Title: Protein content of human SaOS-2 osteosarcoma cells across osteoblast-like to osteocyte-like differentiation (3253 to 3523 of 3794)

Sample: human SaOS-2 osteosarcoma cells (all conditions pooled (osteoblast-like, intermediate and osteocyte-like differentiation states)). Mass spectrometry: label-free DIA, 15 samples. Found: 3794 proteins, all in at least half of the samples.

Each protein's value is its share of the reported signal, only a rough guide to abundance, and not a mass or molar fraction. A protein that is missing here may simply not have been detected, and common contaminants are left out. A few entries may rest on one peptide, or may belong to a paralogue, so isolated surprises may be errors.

RRM2 (Ribonucleoside-diphosphate reductase subunit M2): 23 ppm, seen in 14 of 15; USP24 (Ubiquitin carboxyl-terminal hydrolase 24): 23 ppm, seen in 9 of 15; WASHC3 (WASH complex subunit 3): 23 ppm, seen in 8 of 15; LFNG (Beta-1,3-N-acetylglucosaminyltransferase lunatic fringe): 23 ppm, seen in 10 of 15; NIF3L1 (NIF3-like protein 1): 23 ppm, seen in 9 of 15; RNF220 (E3 ubiquitin-protein ligase RNF220): 23 ppm, seen in 11 of 15; DECR2 (Peroxisomal 2,4-dienoyl-CoA reductase [(3E)-enoyl-CoA-producing]): 23 ppm, seen in 10 of 15; PPM1H (Protein phosphatase 1H): 23 ppm, seen in 10 of 15; TPST1 (Protein-tyrosine sulfotransferase 1): 23 ppm, seen in 13 of 15; FMNL1 (Formin-like protein 1): 23 ppm, seen in 12 of 15; CTU2 (Cytoplasmic tRNA 2-thiolation protein 2): 22 ppm, seen in 8 of 15; ZNF8 (Zinc finger protein 8): 22 ppm, seen in 11 of 15; COQ8A (Atypical kinase COQ8A, mitochondrial): 22 ppm, seen in 10 of 15; ANLN (Anillin): 22 ppm, seen in 11 of 15; SYNGR1 (Synaptogyrin-1): 22 ppm, seen in 14 of 15; CAP2 (Adenylyl cyclase-associated protein 2): 22 ppm; KCTD2 (BTB/POZ domain-containing protein KCTD2): 22 ppm, seen in 12 of 15; SCO2 (Protein SCO2 homolog, mitochondrial): 22 ppm, seen in 8 of 15; GTSE1 (G2 and S phase-expressed protein 1): 22 ppm, seen in 12 of 15; PTTG1IP (Pituitary tumor-transforming gene 1 protein-interacting protein): 22 ppm, seen in 11 of 15; SLC9A1 (Sodium/hydrogen exchanger 1): 22 ppm, seen in 14 of 15; ZNF532 (Zinc finger protein 532): 22 ppm, seen in 10 of 15; TAF4 (Transcription initiation factor TFIID subunit 4): 22 ppm, seen in 14 of 15; NCLN (BOS complex subunit NCLN): 22 ppm, seen in 13 of 15; GALNT2 (Polypeptide N-acetylgalactosaminyltransferase 2): 22 ppm, seen in 14 of 15; NABP1 (SOSS complex subunit B2): 22 ppm, seen in 13 of 15; DHRS1 (Dehydrogenase/reductase SDR family member 1): 22 ppm, seen in 10 of 15; CEP135 (Centrosomal protein of 135 kDa): 22 ppm, seen in 10 of 15; HNRNPK (Heterogeneous nuclear ribonucleoprotein K): 22 ppm; ATPAF2 (ATP synthase mitochondrial F1 complex assembly factor 2): 22 ppm, seen in 9 of 15.
MSRB2 (Methionine-R-sulfoxide reductase B2, mitochondrial): 22 ppm, seen in 8 of 15; RIOK1 (Serine/threonine-protein kinase RIO1): 22 ppm, seen in 11 of 15; BCOR (BCL-6 corepressor): 22 ppm, seen in 8 of 15; SORT1 (Sortilin): 22 ppm, seen in 13 of 15; MAGEA1 (Melanoma-associated antigen 1): 22 ppm; SPP2 (Secreted phosphoprotein 24): 22 ppm, seen in 8 of 15; E2F4 (Transcription factor E2F4): 22 ppm, seen in 14 of 15; ANAPC7 (Anaphase-promoting complex subunit 7): 22 ppm; UBAC1 (Ubiquitin-associated domain-containing protein 1): 22 ppm, seen in 11 of 15; MCMBP (Mini-chromosome maintenance complex-binding protein): 22 ppm; HIRIP3 (HIRA-interacting protein 3): 21 ppm, seen in 9 of 15; SDHA (Succinate dehydrogenase [ubiquinone] flavoprotein subunit, mitochondrial): 21 ppm, seen in 12 of 15; PFKM (ATP-dependent 6-phosphofructokinase, muscle type): 21 ppm, seen in 14 of 15; PLXNB1 (Plexin-B1): 21 ppm; TFDP1 (Transcription factor Dp-1): 21 ppm; GALNT16 (Polypeptide N-acetylgalactosaminyltransferase 16): 21 ppm, seen in 10 of 15; BICRA (BRD4-interacting chromatin-remodeling complex-associated protein): 21 ppm, seen in 13 of 15; MAK16 (Protein MAK16 homolog): 21 ppm, seen in 10 of 15; DMAC2L (ATP synthase subunit s, mitochondrial): 21 ppm, seen in 8 of 15; PABIR1 (PPP2R1A-PPP2R2A-interacting phosphatase regulator 1): 21 ppm, seen in 8 of 15; SLC25A19 (Mitochondrial thiamine pyrophosphate carrier): 21 ppm, seen in 10 of 15; MFN1 (Mitofusin-1): 21 ppm, seen in 14 of 15; LENG1 (Leukocyte receptor cluster member 1): 21 ppm, seen in 8 of 15; SPPL2A (Signal peptide peptidase-like 2A): 21 ppm, seen in 9 of 15; TFAP4 (Transcription factor AP-4): 21 ppm; ERCC1 (DNA excision repair protein ERCC-1): 21 ppm, seen in 10 of 15; SDAD1 (Protein SDA1 homolog): 21 ppm, seen in 8 of 15; DOK1 (Docking protein 1): 21 ppm, seen in 8 of 15; RPAP2 (Putative RNA polymerase II subunit B1 CTD phosphatase RPAP2): 21 ppm, seen in 12 of 15; AIRIM (AFG2-interacting ribosome maturation factor): 21 ppm, seen in 9 of 15.
SDC1 (Syndecan-1): 21 ppm, seen in 10 of 15; OGN (Mimecan): 21 ppm, seen in 8 of 15; NUP42 (Nucleoporin NUP42): 21 ppm, seen in 14 of 15; URB2 (Unhealthy ribosome biogenesis protein 2 homolog): 21 ppm, seen in 14 of 15; C9orf78 (Splicing factor C9orf78): 21 ppm, seen in 9 of 15; DDX52 (Probable ATP-dependent RNA helicase DDX52): 21 ppm, seen in 12 of 15; TOP3A (DNA topoisomerase 3-alpha): 21 ppm, seen in 10 of 15; CDYL (Chromodomain Y-like protein): 21 ppm, seen in 14 of 15; DNM1L (Dynamin-1-like protein): 21 ppm, seen in 9 of 15; ETHE1 (Persulfide dioxygenase ETHE1, mitochondrial): 21 ppm, seen in 12 of 15; HPDL (4-hydroxyphenylpyruvate dioxygenase-like protein): 20 ppm, seen in 12 of 15; CEP170B (Centrosomal protein of 170 kDa protein B): 20 ppm, seen in 12 of 15; SAMD4B (Protein Smaug homolog 2): 20 ppm; MRPL42 (Large ribosomal subunit protein mL42): 20 ppm, seen in 9 of 15; TOM1L1 (TOM1-like protein 1): 20 ppm, seen in 10 of 15; TAOK3 (Serine/threonine-protein kinase TAO3): 20 ppm, seen in 8 of 15; PPP1R12C (Protein phosphatase 1 regulatory subunit 12C): 20 ppm, seen in 9 of 15; MSH3 (DNA mismatch repair protein Msh3): 20 ppm, seen in 11 of 15; RAB31 (Ras-related protein Rab-31): 20 ppm, seen in 13 of 15; PCYT1A (Choline-phosphate cytidylyltransferase A): 20 ppm, seen in 9 of 15; CA2 (Carbonic anhydrase 2): 20 ppm, seen in 10 of 15; MUL1 (Mitochondrial ubiquitin ligase activator of NFKB 1): 20 ppm, seen in 12 of 15; GNE (Bifunctional UDP-N-acetylglucosamine 2-epimerase/N-acetylmannosamine kinase): 20 ppm, seen in 10 of 15; NEU1 (Sialidase-1): 20 ppm, seen in 13 of 15; AHCTF1 (Protein ELYS): 20 ppm, seen in 10 of 15; YIPF5 (Protein YIPF5): 20 ppm, seen in 12 of 15; PCIF1 (mRNA (2'-O-methyladenosine-N(6)-)-methyltransferase): 20 ppm; GPR50 (Melatonin-related receptor): 20 ppm, seen in 10 of 15; ZFYVE16 (Zinc finger FYVE domain-containing protein 16): 20 ppm, seen in 13 of 15; OARD1 (ADP-ribose glycohydrolase OARD1): 20 ppm, seen in 12 of 15.
CCP110 (Centriolar coiled-coil protein of 110 kDa): 20 ppm, seen in 8 of 15; PLXNA1 (Plexin-A1): 20 ppm, seen in 12 of 15; MVD (Diphosphomevalonate decarboxylase): 20 ppm, seen in 12 of 15; LRRC8C (Volume-regulated anion channel subunit LRRC8C): 20 ppm, seen in 12 of 15; NISCH (Nischarin): 20 ppm, seen in 11 of 15; MIDEAS (Mitotic deacetylase-associated SANT domain protein): 20 ppm, seen in 13 of 15; NOP14 (Nucleolar protein 14): 20 ppm, seen in 14 of 15; TTC7A (Tetratricopeptide repeat protein 7A): 20 ppm, seen in 12 of 15; PRMT3 (Protein arginine N-methyltransferase 3): 20 ppm, seen in 12 of 15; CNOT7 (CCR4-NOT transcription complex subunit 7): 20 ppm, seen in 9 of 15; TRIM38 (E3 ubiquitin-protein ligase TRIM38): 20 ppm, seen in 10 of 15; SCARF2 (Scavenger receptor class F member 2): 20 ppm, seen in 8 of 15; UTP25 (U3 small nucleolar RNA-associated protein 25 homolog): 20 ppm, seen in 12 of 15; HCFC2 (Host cell factor 2): 20 ppm, seen in 12 of 15; MAP2K6 (Dual specificity mitogen-activated protein kinase kinase 6): 20 ppm, seen in 12 of 15; ENG (Endoglin): 20 ppm, seen in 13 of 15; NOL7 (U3 small nucleolar RNA-associated protein NOL7): 20 ppm, seen in 8 of 15; CARM1 (Histone-arginine methyltransferase CARM1): 20 ppm, seen in 11 of 15; RRP36 (Ribosomal RNA processing protein 36 homolog): 19 ppm, seen in 12 of 15; NR2C2 (Nuclear receptor subfamily 2 group C member 2): 19 ppm, seen in 10 of 15; NIP7 (60S ribosome subunit biogenesis protein NIP7 homolog): 19 ppm, seen in 9 of 15; SMTN (Smoothelin): 19 ppm, seen in 12 of 15; UTP23 (rRNA-processing protein UTP23 homolog): 19 ppm; GIGYF1 (GRB10-interacting GYF protein 1): 19 ppm; SPECC1L (Cytospin-A): 19 ppm, seen in 14 of 15; TCF25 (Ribosome quality control complex subunit TCF25): 19 ppm; POP1 (Ribonucleases P/MRP protein subunit POP1): 19 ppm; SPIN3 (Spindlin-3): 19 ppm; KHDC4 (KH homology domain-containing protein 4): 19 ppm, seen in 11 of 15; MTDH (Protein LYRIC): 19 ppm, seen in 11 of 15.
FOXJ2 (Forkhead box protein J2): 19 ppm, seen in 13 of 15; PPP2R5A (Serine/threonine-protein phosphatase 2A 56 kDa regulatory subunit alpha isoform): 19 ppm, seen in 12 of 15; GOLGB1 (Golgin subfamily B member 1): 19 ppm, seen in 9 of 15; MEAK7 (MTOR-associated protein MEAK7): 19 ppm, seen in 8 of 15; PFDN4 (Prefoldin subunit 4): 19 ppm, seen in 9 of 15; ITGB5 (Integrin beta-5): 19 ppm, seen in 12 of 15; CDCA8 (Borealin): 19 ppm, seen in 9 of 15; MED11 (Mediator of RNA polymerase II transcription subunit 11): 19 ppm, seen in 14 of 15; IPO8 (Importin-8): 19 ppm, seen in 14 of 15; BICC1 (Protein bicaudal C homolog 1): 18 ppm, seen in 11 of 15; RPIA (Ribose-5-phosphate isomerase): 18 ppm, seen in 10 of 15; CAMSAP2 (Calmodulin-regulated spectrin-associated protein 2): 18 ppm, seen in 8 of 15; FKRP (Ribitol 5-phosphate transferase FKRP): 18 ppm, seen in 11 of 15; GNPNAT1 (Glucosamine 6-phosphate N-acetyltransferase): 18 ppm, seen in 10 of 15; PREPL (Prolyl endopeptidase-like): 18 ppm, seen in 11 of 15; DCTD (Deoxycytidylate deaminase): 18 ppm, seen in 14 of 15; ARFIP2 (Arfaptin-2): 18 ppm, seen in 12 of 15; SGCB (Beta-sarcoglycan): 18 ppm, seen in 11 of 15; DGLUCY (D-glutamate cyclase, mitochondrial): 18 ppm, seen in 9 of 15; SETD3 (Actin-histidine N-methyltransferase): 18 ppm, seen in 11 of 15; SLC12A7 (Solute carrier family 12 member 7): 18 ppm; KHNYN (Protein KHNYN): 18 ppm, seen in 8 of 15; N4BP1 (NEDD4-binding protein 1): 18 ppm, seen in 10 of 15; RABAC1 (Prenylated Rab acceptor protein 1): 18 ppm, seen in 11 of 15; TSPYL1 (Testis-specific Y-encoded-like protein 1): 18 ppm, seen in 14 of 15; ZMYM4 (Zinc finger MYM-type protein 4): 18 ppm, seen in 10 of 15; PDCD2L (Programmed cell death protein 2-like): 18 ppm, seen in 8 of 15; MED20 (Mediator of RNA polymerase II transcription subunit 20): 18 ppm, seen in 12 of 15; IFI35 (Interferon-induced 35 kDa protein): 18 ppm, seen in 14 of 15; COG1 (Conserved oligomeric Golgi complex subunit 1): 18 ppm, seen in 12 of 15.
LIPG (Endothelial lipase): 18 ppm, seen in 9 of 15; MPV17 (Mitochondrial inner membrane protein Mpv17): 18 ppm, seen in 8 of 15; AKAP12 (A-kinase anchor protein 12): 18 ppm, seen in 10 of 15; EPN2 (Epsin-2): 18 ppm, seen in 10 of 15; PLD1 (Phospholipase D1): 18 ppm, seen in 11 of 15; BRD9 (Bromodomain-containing protein 9): 18 ppm, seen in 13 of 15; METTL13 (eEF1A lysine and N-terminal methyltransferase): 18 ppm, seen in 11 of 15; C5orf24 (UPF0461 protein C5orf24): 18 ppm, seen in 10 of 15; INTS9 (Integrator complex subunit 9): 18 ppm, seen in 10 of 15; KIF3B (Kinesin-like protein KIF3B): 18 ppm, seen in 12 of 15; PRKD3 (Serine/threonine-protein kinase D3): 18 ppm, seen in 13 of 15; USP1 (Ubiquitin carboxyl-terminal hydrolase 1): 18 ppm, seen in 14 of 15; CAMK1 (Calcium/calmodulin-dependent protein kinase type 1): 18 ppm, seen in 13 of 15; PARP12 (Protein mono-ADP-ribosyltransferase PARP12): 17 ppm, seen in 11 of 15; ZNF579 (Zinc finger protein 579): 17 ppm, seen in 12 of 15; MPDU1 (Mannose-P-dolichol utilization defect 1): 17 ppm, seen in 11 of 15; BMP3 (Bone morphogenetic protein 3): 17 ppm, seen in 10 of 15; ZBTB21 (Zinc finger and BTB domain-containing protein 21): 17 ppm, seen in 10 of 15; RFT1 (Man(5)GlcNAc(2)-PP-dolichol translocation protein RFT1): 17 ppm, seen in 9 of 15; FBXO7 (F-box only protein 7): 17 ppm, seen in 10 of 15; HECTD1 (E3 ubiquitin-protein ligase HECTD1): 17 ppm, seen in 12 of 15; BRAT1 (Integrator complex assembly factor BRAT1): 17 ppm, seen in 13 of 15; SAMD9 (Sterile alpha motif domain-containing protein 9): 17 ppm, seen in 14 of 15; FDX1 (Adrenodoxin, mitochondrial): 17 ppm, seen in 9 of 15; MAU2 (MAU2 chromatid cohesion factor homolog): 17 ppm, seen in 12 of 15; PPIF (Peptidyl-prolyl cis-trans isomerase F, mitochondrial): 17 ppm, seen in 10 of 15; AURKAIP1 (Small ribosomal subunit protein mS38): 17 ppm, seen in 11 of 15; XPO4 (Exportin-4): 17 ppm, seen in 12 of 15; SLC30A6 (Zinc transporter 6): 17 ppm, seen in 13 of 15; SBNO1 (Protein strawberry notch homolog 1): 17 ppm, seen in 10 of 15.
NFRKB (Nuclear factor related to kappa-B-binding protein): 17 ppm, seen in 10 of 15; PTPRS (Receptor-type tyrosine-protein phosphatase S): 17 ppm, seen in 10 of 15; DOCK7 (Dedicator of cytokinesis protein 7): 17 ppm; DMXL2 (DmX-like protein 2): 17 ppm, seen in 9 of 15; SCYL2 (SCY1-like protein 2): 17 ppm, seen in 11 of 15; MMAA (Methylmalonic aciduria type A protein, mitochondrial): 17 ppm, seen in 10 of 15; EBF1 (Transcription factor COE1): 17 ppm, seen in 10 of 15; LOXL4 (Lysyl oxidase homolog 4): 17 ppm, seen in 10 of 15; GBA1 (Lysosomal acid glucosylceramidase): 17 ppm, seen in 12 of 15; CNTN1 (Contactin-1): 17 ppm, seen in 9 of 15; DCP1A (mRNA-decapping enzyme 1A): 16 ppm; TAF9 (Transcription initiation factor TFIID subunit 9): 16 ppm, seen in 12 of 15; AGMAT (Guanidino acid hydrolase, mitochondrial): 16 ppm, seen in 10 of 15; PIK3C2A (Phosphatidylinositol 4-phosphate 3-kinase C2 domain-containing subunit alpha): 16 ppm, seen in 12 of 15; MYO19 (Unconventional myosin-XIX): 16 ppm, seen in 10 of 15; MAP3K4 (Mitogen-activated protein kinase kinase kinase 4): 16 ppm, seen in 8 of 15; CCDC106 (Coiled-coil domain-containing protein 106): 16 ppm, seen in 8 of 15; ANGEL2 (Protein angel homolog 2): 16 ppm, seen in 11 of 15; ORC5 (Origin recognition complex subunit 5): 16 ppm, seen in 11 of 15; ATXN1L (Ataxin-1-like): 16 ppm, seen in 10 of 15; BSDC1 (BSD domain-containing protein 1): 16 ppm, seen in 9 of 15; CDC42BPA (Serine/threonine-protein kinase MRCK alpha): 16 ppm, seen in 8 of 15; THBS3 (Thrombospondin-3): 16 ppm, seen in 8 of 15; SYNC (Syncoilin): 16 ppm, seen in 11 of 15; ATP8B2 (Phospholipid-transporting ATPase ID): 16 ppm, seen in 13 of 15; CFAP410 (Cilia- and flagella-associated protein 410): 16 ppm, seen in 9 of 15; OBSL1 (Obscurin-like protein 1): 16 ppm, seen in 14 of 15; TTC19 (Tetratricopeptide repeat protein 19, mitochondrial): 16 ppm, seen in 8 of 15; DHX37 (Probable ATP-dependent RNA helicase DHX37): 16 ppm, seen in 12 of 15; SAMD4A (Protein Smaug homolog 1): 16 ppm, seen in 13 of 15.
DTWD2 (tRNA-uridine aminocarboxypropyltransferase 2): 16 ppm, seen in 11 of 15; POLR2M (DNA-directed RNA polymerase II subunit GRINL1A): 16 ppm, seen in 8 of 15; TEX2 (Testis-expressed protein 2): 16 ppm, seen in 10 of 15; DCLK2 (Serine/threonine-protein kinase DCLK2): 16 ppm, seen in 12 of 15; OTUD7B (OTU domain-containing protein 7B): 16 ppm, seen in 13 of 15; WNK3 (Serine/threonine-protein kinase WNK3): 16 ppm, seen in 12 of 15; NEPRO (Nucleolus and neural progenitor protein): 16 ppm, seen in 10 of 15; PDSS2 (All trans-polyprenyl-diphosphate synthase PDSS2): 15 ppm, seen in 10 of 15; TTF1 (Transcription termination factor 1): 15 ppm, seen in 9 of 15; JUN (Transcription factor Jun): 15 ppm, seen in 9 of 15; TLR3 (Toll-like receptor 3): 15 ppm, seen in 9 of 15; SMAP2 (Stromal membrane-associated protein 2): 15 ppm, seen in 10 of 15; ATP11C (Phospholipid-transporting ATPase IG): 15 ppm, seen in 11 of 15; BAD (Bcl2-associated agonist of cell death): 15 ppm, seen in 9 of 15; PHF21A (PHD finger protein 21A): 15 ppm, seen in 8 of 15; GNB1L (Guanine nucleotide-binding protein subunit beta-like protein 1): 15 ppm, seen in 11 of 15; AMBRA1 (Activating molecule in BECN1-regulated autophagy protein 1): 15 ppm, seen in 10 of 15; GOLM2 (Protein GOLM2): 15 ppm, seen in 12 of 15; PARP4 (Protein mono-ADP-ribosyltransferase PARP4): 15 ppm, seen in 11 of 15; FADD (FAS-associated death domain protein): 15 ppm, seen in 8 of 15; CDK12 (Cyclin-dependent kinase 12): 15 ppm, seen in 10 of 15; BCAS3 (BCAS3 microtubule associated cell migration factor): 15 ppm, seen in 8 of 15; KIF7 (Kinesin-like protein KIF7): 15 ppm, seen in 8 of 15; GOLT1B (Vesicle transport protein GOT1B): 15 ppm, seen in 9 of 15; TDP2 (Tyrosyl-DNA phosphodiesterase 2): 15 ppm, seen in 8 of 15; TP53BP2 (Apoptosis-stimulating of p53 protein 2): 15 ppm, seen in 9 of 15; ZNF462 (Zinc finger protein 462): 15 ppm, seen in 12 of 15; TES (Testin): 15 ppm, seen in 14 of 15; METTL14 (N(6)-adenosine-methyltransferase non-catalytic subunit METTL14): 15 ppm, seen in 11 of 15; RPF1 (Ribosome production factor 1): 15 ppm, seen in 12 of 15.
CDS2 (Phosphatidate cytidylyltransferase 2): 15 ppm, seen in 8 of 15; BRD3 (Bromodomain-containing protein 3): 15 ppm, seen in 11 of 15; SV2A (Synaptic vesicle glycoprotein 2A): 15 ppm, seen in 10 of 15; BPNT1 (3'(2'),5'-bisphosphate nucleotidase 1): 14 ppm, seen in 8 of 15; STEEP1 (STING ER exit protein): 14 ppm, seen in 12 of 15; RPL26L1 (Ribosomal protein uL24-like): 14 ppm, seen in 10 of 15; SHARPIN (Sharpin): 14 ppm, seen in 10 of 15; STON1 (Stonin-1): 14 ppm, seen in 9 of 15; ZYG11B (Protein zyg-11 homolog B): 14 ppm, seen in 12 of 15; C1orf174 (UPF0688 protein C1orf174): 14 ppm, seen in 11 of 15; TWF1 (Twinfilin-1): 14 ppm, seen in 8 of 15; ODF2 (Outer dense fiber protein 2): 14 ppm, seen in 11 of 15; SCAF11 (Protein SCAF11): 14 ppm, seen in 10 of 15; FBXO42 (F-box only protein 42): 14 ppm, seen in 8 of 15; UBE2L3 (Ubiquitin-conjugating enzyme E2 L3): 14 ppm, seen in 11 of 15; ZDHHC13 (Palmitoyltransferase ZDHHC13): 14 ppm, seen in 11 of 15; PPP6R3 (Serine/threonine-protein phosphatase 6 regulatory subunit 3): 14 ppm, seen in 11 of 15; ARMCX2 (Armadillo repeat-containing X-linked protein 2): 14 ppm, seen in 9 of 15; MED8 (Mediator of RNA polymerase II transcription subunit 8): 14 ppm, seen in 11 of 15; NFYA (Nuclear transcription factor Y subunit alpha): 14 ppm, seen in 12 of 15; WDR7 (WD repeat-containing protein 7): 14 ppm, seen in 10 of 15; RGS10 (Regulator of G-protein signaling 10): 14 ppm, seen in 9 of 15; CHN2 (Beta-chimaerin): 14 ppm, seen in 10 of 15; HABP4 (Intracellular hyaluronan-binding protein 4): 13 ppm, seen in 10 of 15; KIF2C (Kinesin-like protein KIF2C): 13 ppm, seen in 8 of 15; MYL3 (Myosin light chain 3): 13 ppm, seen in 11 of 15; CEP85 (Centrosomal protein of 85 kDa): 13 ppm, seen in 9 of 15; MATR3 (Matrin 3): 13 ppm; KCTD15 (BTB/POZ domain-containing protein KCTD15): 13 ppm, seen in 10 of 15; SMG8 (Nonsense-mediated mRNA decay factor SMG8): 13 ppm, seen in 11 of 15.
RALBP1 (RalA-binding protein 1): 13 ppm, seen in 12 of 15.